## COL14A1 (Uncharacterized protein) in Cavia porcellus

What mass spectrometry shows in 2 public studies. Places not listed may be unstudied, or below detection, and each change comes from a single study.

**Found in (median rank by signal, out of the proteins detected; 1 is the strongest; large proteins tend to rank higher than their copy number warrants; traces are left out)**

- sclera | #10 of 6100 (1 study)
- cochlea | #82 of 1300 (1 study)
- choroid | #270 of 6700 (1 study)